Protein composition of human blood serum measured by DIA mass spectrometry (1 to 314 of 629)

Blood from human donors was digested with a bead-based protocol and analysed by data-independent acquisition mass spectrometry without a spectral library. The study describes the samples as serum, but its methods refer to neat plasma. Circulating blood proteins span a very wide range of concentrations, so a handful of liver-made carrier proteins and immunoglobulins dominate any such list.

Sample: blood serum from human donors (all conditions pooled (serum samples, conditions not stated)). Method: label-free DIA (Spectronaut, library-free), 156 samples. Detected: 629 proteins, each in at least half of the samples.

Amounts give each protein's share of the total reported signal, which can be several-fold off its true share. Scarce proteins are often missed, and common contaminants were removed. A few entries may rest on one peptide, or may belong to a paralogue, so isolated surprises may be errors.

Rank	Gene	Protein	Share (ppm)
1	ALB	Albumin	260000
2	P0DOX5	Immunoglobulin gamma-1 heavy chain	89000
3	HP	Haptoglobin	67000
4	SERPINA1	Alpha-1-antitrypsin	61000
5	IGHG2	Immunoglobulin heavy constant gamma 2	41000
6	APOA1	Apolipoprotein A-I	38000
7	TF	Serotransferrin	30000
8	ORM1	Alpha-1-acid glycoprotein 1	29000
9	SERPINA3	Alpha-1-antichymotrypsin	26000
10	IGKC	Immunoglobulin kappa constant	19000
11	HPX	Hemopexin	18000
12	C3	Complement C3	17000
13	P0DOX2	Immunoglobulin alpha-2 heavy chain	16000
14	A2M	Alpha-2-macroglobulin	14000
15	IGHA1	Immunoglobulin heavy constant alpha 1	12000
16	P0DOX6	Immunoglobulin mu heavy chain	11000
17	IGLC2/IGLC3	Immunoglobulin lambda constant 2	11000
18	FGG	Fibrinogen gamma chain	11000
19	SERPING1	Plasma protease C1 inhibitor	9000
20	P0DOX7	Immunoglobulin kappa light chain	8600
21	FGA	Fibrinogen alpha chain	7900
22	CP	Ceruloplasmin	7000
23	SAA1	Serum amyloid A-1 protein	5600
24	ORM2	Alpha-1-acid glycoprotein 2	5400
25	VTN	Vitronectin	5400
26	FGB	Fibrinogen beta chain	5200
27	C4A	Complement C4-A	4600
28	APOC3	Apolipoprotein C-III	4500
29	ITIH4	Inter-alpha-trypsin inhibitor heavy chain H4	4500
30	P0DOX8	Immunoglobulin lambda-1 light chain	4300
31	IGKV3D-11/IGKV3-11	Immunoglobulin kappa variable 3D-11	4000
32	TTR	Transthyretin	4000
33	APOB	Apolipoprotein B-100	3700
34	C4BPA	C4b-binding protein alpha chain	3500
35	CFB	Complement factor B	3300
36	AZGP1	Zinc-alpha-2-glycoprotein	3100
37	IGHV3-7	Immunoglobulin heavy variable 3-7	3000
38	IGKV4-1	Immunoglobulin kappa variable 4-1	2900
39	CLU	Clusterin	2900
40	HRG	Histidine-rich glycoprotein	2900
41	CRP	C-reactive protein	2900
42	APCS	Serum amyloid P-component	2900
43	LRG1	Leucine-rich alpha-2-glycoprotein	2900
44	APOH	Beta-2-glycoprotein 1	2800
45	KNG1	Kininogen-1	2800
46	C9	Complement component C9	2700
47	ITIH2	Inter-alpha-trypsin inhibitor heavy chain H2	2700
48	IGKV3-20	Immunoglobulin kappa variable 3-20	2700
49	A1BG	Alpha-1B-glycoprotein	2600
50	AGT	Angiotensinogen	2500
51	IGHV3-30/IGHV3-30-5	Immunoglobulin heavy variable 3-30	2500
52	F2	Prothrombin	2400
53	CFH	Complement factor H	2400
54	IGHM	Immunoglobulin heavy constant mu	2300
55	IGHG4	Immunoglobulin heavy constant gamma 4	2300
56	IGKV3-15	Immunoglobulin kappa variable 3-15	2200
57	APOE	Apolipoprotein E	2100
58	PLG	Plasminogen	2000
59	IGHG3	Immunoglobulin heavy constant gamma 3	2000
60	SERPINC1	Antithrombin-III	2000
61	GC	Vitamin D-binding protein	1900
62	APOA2	Apolipoprotein A-II	1900
63	IGLV1-47	Immunoglobulin lambda variable 1-47	1600
64	C4B	Complement C4-B	1600
65	C1QC	Complement C1q subcomponent subunit C	1300
66	KLKB1	Plasma kallikrein	1300
67	APOA4	Apolipoprotein A-IV	1200
68	ITIH1	Inter-alpha-trypsin inhibitor heavy chain H1	1200
69	SERPINF2	Alpha-2-antiplasmin	1200
70	APOD	Apolipoprotein D	1200
71	PON1	Serum paraoxonase/arylesterase 1	1100
72	AMBP	Protein AMBP	1100
73	SAA4	Serum amyloid A-4 protein	1100
74	JCHAIN	Immunoglobulin J chain	1100
75	HBB	Hemoglobin subunit beta	1000
76	IGKV2-28/IGKV2D-28	Immunoglobulin kappa variable 2-28	920
77	ITIH3	Inter-alpha-trypsin inhibitor heavy chain H3	890
78	SERPIND1	Heparin cofactor 2	840
79	RBP4	Retinol-binding protein 4	840
80	APOC1	Apolipoprotein C-I	830
81	SAA2	Serum amyloid A-2 protein	820
82	GSN	Gelsolin	810
83	CFHR1	Complement factor H-related protein 1	800
84	IGLV3-9	Immunoglobulin lambda variable 3-9	800
85	IGLV3-21	Immunoglobulin lambda variable 3-21	780
86	AHSG	Alpha-2-HS-glycoprotein	760
87	IGHV5-51	Immunoglobulin heavy variable 5-51	730
88	ACTB	Actin, cytoplasmic 1	710
89	IGHV4-34	Immunoglobulin heavy variable 4-34	650
90	LBP	Lipopolysaccharide-binding protein	630
91	C8G	Complement component C8 gamma chain	600
92	IGKV1-39/IGKV1D-39	Immunoglobulin kappa variable 1-39	600
93	IGKV1-8	Immunoglobulin kappa variable 1-8	590
94	APOC2	Apolipoprotein C-II	580
95	C8B	Complement component C8 beta chain	570
96	LPA	Apolipoprotein(a)	570
97	IGHV1-2	Immunoglobulin heavy variable 1-2	550
98	IGHV1-69	Immunoglobulin heavy variable 1-69	550
99	IGKV1-5	Immunoglobulin kappa variable 1-5	510
100	F12	Coagulation factor XII	500
101	PROS1	Vitamin K-dependent protein S	480
102	CFHR3	Complement factor H-related protein 3	470
103	C7	Complement component C7	470
104	HBA1	Hemoglobin subunit alpha	470
105	C1S	Complement C1s subcomponent	470
106	C6	Complement component C6	440
107	IGHV3-73	Immunoglobulin heavy variable 3-73	440
108	C1R	Complement C1r subcomponent	430
109	AFM	Afamin	430
110	C5	Complement C5	420
111	SERPINF1	Pigment epithelium-derived factor	420
112	IGLV3-10	Immunoglobulin lambda variable 3-10	410
113	IGLV3-25	Immunoglobulin lambda variable 3-25	400
114	C2	Complement C2	390
115	C8A	Complement component C8 alpha chain	380
116	H2AC4/H2AC25/H2AC6	Histone H2A type 1-B/E	370
117	IGLV1-44	Immunoglobulin lambda variable 1-44	370
118	FCN3	Ficolin-3	370
119	IGHV3-64D	Immunoglobulin heavy variable 3-64D	360
120	CD5L	CD5 antigen-like	350
121	IGHV3-74	Immunoglobulin heavy variable 3-74	350
122	IGLV1-51	Immunoglobulin lambda variable 1-51	350
123	IGKV2D-24/IGKV2-24	Probable non-functional immunoglobulin kappa variable 2D-24	330
124	GPX3	Glutathione peroxidase 3	330
125	IGKV2D-29	Immunoglobulin kappa variable 2D-29	330
126	IGHV6-1	Immunoglobulin heavy variable 6-1	330
127	IGHV3-72	Immunoglobulin heavy variable 3-72	320
128	C1QB	Complement C1q subcomponent subunit B	320
129	PPBP	Platelet basic protein	310
130	IGHV3-49	Immunoglobulin heavy variable 3-49	310
131	APOL1	Apolipoprotein L1	300
132	PGLYRP2	N-acetylmuramoyl-L-alanine amidase	300
133	CPB2	Carboxypeptidase B2	300
134	H4C1	Histone H4	300
135	HPR	Haptoglobin-related protein	290
136	LUM	Lumican	280
137	P0DOX3	Immunoglobulin delta heavy chain	270
138	CPN2	Carboxypeptidase N subunit 2	260
139	IGFALS	Insulin-like growth factor-binding protein complex acid labile subunit	260
140	IGKV1-17	Immunoglobulin kappa variable 1-17	250
141	SERPINA6	Corticosteroid-binding globulin	240
142	IGLV8-61	Immunoglobulin lambda variable 8-61	230
143	IGHV3-35	Probable non-functional immunoglobulin heavy variable 3-35	230
144	FN1	Fibronectin	230
145	IGLV6-57	Immunoglobulin lambda variable 6-57	220
146	F9	Coagulation factor IX	220
147	LGALS3BP	Galectin-3-binding protein	220
148	IGLV3-19	Immunoglobulin lambda variable 3-19	210
149	SERPINA7	Thyroxine-binding globulin	210
150	SERPINA4	Kallistatin	210
151	IGLV7-43	Immunoglobulin lambda variable 7-43	210
152	PF4	Platelet factor 4	210
153	IGHV3-15	Immunoglobulin heavy variable 3-15	210
154	IGKV1-27	Immunoglobulin kappa variable 1-27	200
155	APOM	Apolipoprotein M	200
156	CFI	Complement factor I	200
157	IGHV3-9	Immunoglobulin heavy variable 3-9	200
158	IGHV3-38	Probable non-functional immunoglobulin heavy variable 3-38	200
159	IGHV1-18	Immunoglobulin heavy variable 1-18	190
160	FBLN1	Fibulin-1	190
161	BTD	Biotinidase	180
162	F13B	Coagulation factor XIII B chain	180
163	CD14	Monocyte differentiation antigen CD14	180
164	IGKV1-16	Immunoglobulin kappa variable 1-16	170
165	SELENOP	Selenoprotein P	170
166	F10	Coagulation factor X	170
167	GAPDH	Glyceraldehyde-3-phosphate dehydrogenase	160
168	PFN1	Profilin-1	150
169	IGLV1-40	Immunoglobulin lambda variable 1-40	150
170	SERPINA10	Protein Z-dependent protease inhibitor	150
171	IGKV2-40/IGKV2D-40	Immunoglobulin kappa variable 2-40	150
172	IGHV5-10-1	Immunoglobulin heavy variable 5-10-1	150
173	CLEC3B	Tetranectin	140
174	IGLL1	Immunoglobulin lambda-like polypeptide 1	140
175	ATRN	Attractin	140
176	ACTA2/ACTG2	Actin, aortic smooth muscle	140
177	F13A1	Coagulation factor XIII A chain	140
178	APOF	Apolipoprotein F	130
179	C1QA	Complement C1q subcomponent subunit A	130
180	H2BC12/H2BC12L/H2BC5/…	Histone H2B type 1-K	130
181	IGLV3-1	Immunoglobulin lambda variable 3-1	130
182	MASP2	Mannan-binding lectin serine protease 2	120
183	C4BPB	C4b-binding protein beta chain	120
184	IGKV1D-16	Immunoglobulin kappa variable 1D-16	120
185	IGKV2D-30	Immunoglobulin kappa variable 2D-30	120
186	APOC4	Apolipoprotein C-IV	120
187	TGFBI	Transforming growth factor-beta-induced protein ig-h3	120
188	TLN1	Talin-1	120
189	P0DOX4	Immunoglobulin epsilon heavy chain	110
190	IGHV4-30-2	Immunoglobulin heavy variable 4-30-2	110
191	CPN1	Carboxypeptidase N catalytic chain	110
192	TPM3	Tropomyosin alpha-3 chain	110
193	F5	Coagulation factor V	110
194	TUBA1B	Tubulin alpha-1B chain	110
195	IGHV2-26	Immunoglobulin heavy variable 2-26	110
196	FCN2	Ficolin-2	110
197	IGLV2-14	Immunoglobulin lambda variable 2-14	100
198	LCAT	Phosphatidylcholine-sterol acyltransferase	100
199	PKM	Pyruvate kinase PKM	100
200	IGHV1-46	Immunoglobulin heavy variable 1-46	100
201	EEF1A1/EEF1A1P5	Elongation factor 1-alpha 1	100
202	SERPINA5	Plasma serine protease inhibitor	100
203	HABP2	Factor VII-activating protease	99
204	RAP1B	Ras-related protein Rap-1b	96
205	IGLV2-18	Immunoglobulin lambda variable 2-18	96
206	IGHV2-5	Immunoglobulin heavy variable 2-5	95
207	HSPA8	Heat shock cognate 71 kDa protein	94
208	IGHV3-64	Immunoglobulin heavy variable 3-64	93
209	PPIA	Peptidyl-prolyl cis-trans isomerase A	92
210	HSP90AB1	Heat shock protein HSP 90-beta	92
211	IGHV4-28	Immunoglobulin heavy variable 4-28	89
212	IGHD	Immunoglobulin heavy constant delta	86
213	IGKV1D-13/IGKV1-13	Immunoglobulin kappa variable 1D-13	86
214	GPLD1	Phosphatidylinositol-glycan-specific phospholipase D	85
215	BCHE	Cholinesterase	83
216	TPM4	Tropomyosin alpha-4 chain	83
217	MBL2	Mannose-binding protein C	82
218	ECM1	Extracellular matrix protein 1	81
219	IGHV1-3	Immunoglobulin heavy variable 1-3	81
220	IGHV1-8	Immunoglobulin heavy variable 1-8	81
221	PF4V1	Platelet factor 4 variant	81
222	FGL1	Fibrinogen-like protein 1	80
223	MASP1	Mannan-binding lectin serine protease 1	77
224	VWF	von Willebrand factor	77
225	THBS1	Thrombospondin-1	76
226	PLTP	Phospholipid transfer protein	75
227	PIGR	Polymeric immunoglobulin receptor	74
228	LDHB	L-lactate dehydrogenase B chain	74
229	LCP1	Plastin-2	72
230	S100A8	Protein S100-A8	71
231	FCGBP	IgGFc-binding protein	71
232	IGHV3-38-3	Probable non-functional immunoglobulin heavy variable 3-38-3	70
233	PROC	Vitamin K-dependent protein C	70
234	S100A9	Protein S100-A9	69
235	CNDP1	Beta-Ala-His dipeptidase	68
236	FETUB	Fetuin-B	67
237	C1RL	Complement C1r subcomponent-like protein	67
238	UBB/UBC/RPS27A/…	Polyubiquitin-B	67
239	CFHR5	Complement factor H-related protein 5	66
240	IGHV3-13	Immunoglobulin heavy variable 3-13	65
241	CST3	Cystatin-C	65
242	ALDOA	Fructose-bisphosphate aldolase A	63
243	YWHAG	14-3-3 protein gamma	63
244	IGLV9-49	Immunoglobulin lambda variable 9-49	63
245	CLIC1	Chloride intracellular channel protein 1	62
246	RPS8	Small ribosomal subunit protein eS8	61
247	SHBG	Sex hormone-binding globulin	60
248	FLNA	Filamin-A	60
249	MST1	Hepatocyte growth factor-like protein	59
250	PRDX6	Peroxiredoxin-6	58
251	HSPA1A/HSPA1B	Heat shock 70 kDa protein 1A	58
252	PZP	Pregnancy zone protein	58
253	YWHAZ	14-3-3 protein zeta/delta	58
254	F11	Coagulation factor XI	58
255	IGHV3-43	Immunoglobulin heavy variable 3-43	57
256	LDHA	L-lactate dehydrogenase A chain	57
257	TUBB4B	Tubulin beta-4B chain	57
258	LCN2	Neutrophil gelatinase-associated lipocalin	57
259	PTGDS	Prostaglandin-H2 D-isomerase	56
260	H1-2	Histone H1.2	55
261	F7	Coagulation factor VII	55
262	SELL	L-selectin	55
263	H3C1/H3-3A/H3-4/…	Histone H3.1	55
264	RPS3	Small ribosomal subunit protein uS3	55
265	LYZ	Lysozyme C	55
266	FERMT3	Fermitin family homolog 3	54
267	IGHV4-4	Immunoglobulin heavy variable 4-4	53
268	ENO1	Alpha-enolase	52
269	B2M	Beta-2-microglobulin	52
270	ACTN1	Alpha-actinin-1	51
271	PRG4	Proteoglycan 4	50
272	EFEMP1	EGF-containing fibulin-like extracellular matrix protein 1	50
273	HSP90AA1	Heat shock protein HSP 90-alpha	50
274	EZR	Ezrin	50
275	KRT19	Keratin, type I cytoskeletal 19	49
276	CFD	Complement factor D	49
277	GP1BA	Platelet glycoprotein Ib alpha chain	49
278	IGHV2-70D	Immunoglobulin heavy variable 2-70D	49
279	VCL	Vinculin	47
280	HSPB1	Heat shock protein beta-1	47
281	HSPA5	Endoplasmic reticulum chaperone BiP	47
282	ANXA1	Annexin A1	46
283	IGFBP3	Insulin-like growth factor-binding protein 3	45
284	TAGLN2	Transgelin-2	45
285	TUBB	Tubulin beta chain	43
286	TFRC	Transferrin receptor protein 1	43
287	CFHR2	Complement factor H-related protein 2	43
288	IGHV1-45	Immunoglobulin heavy variable 1-45	43
289	PRDX1	Peroxiredoxin-1	41
290	CDH5	Cadherin-5	40
291	CAP1	Adenylyl cyclase-associated protein 1	39
292	LAMP2	Lysosome-associated membrane glycoprotein 2	38
293	TUBA4A	Tubulin alpha-4A chain	38
294	HSP90B1	Endoplasmin	37
295	MYH9	Myosin-9	37
296	CFHR4	Complement factor H-related protein 4	37
297	CALM1/CALM2/CALM3	Calmodulin-1	37
298	CFP	Properdin	36
299	PON3	Serum paraoxonase/lactonase 3	36
300	FCGR3A	Low affinity immunoglobulin gamma Fc region receptor III-A	35
301	LYVE1	Lymphatic vessel endothelial hyaluronic acid receptor 1	33
302	ATP5F1A	ATP synthase F(1) complex subunit alpha, mitochondrial	33
303	WDR1	WD repeat-containing protein 1	33
304	PROZ	Vitamin K-dependent protein Z	33
305	APMAP	Adipocyte plasma membrane-associated protein	32
306	CFL1	Cofilin-1	32
307	IGKV6D-21	Immunoglobulin kappa variable 6D-21	32
308	VASN	Vasorin	32
309	VCAM1	Vascular cell adhesion protein 1	32
310	RAN	GTP-binding nuclear protein Ran	32
311	ADIPOQ	Adiponectin	31
312	GGH	Gamma-glutamyl hydrolase	31
313	KRT8	Keratin, type II cytoskeletal 8	31
314	RPL14	Large ribosomal subunit protein eL14	31

Albumin, immunoglobulin chains, haptoglobin, alpha-1-antitrypsin and apolipoprotein A-I lead the list, as expected for circulating blood. The acute-phase proteins serum amyloid A-1, C-reactive protein and alpha-1-acid glycoprotein rank unusually high, which suggests that some donors had inflammation. All three fibrinogen chains are prominent, which fits plasma better than serum, because fibrinogen is largely consumed when blood clots.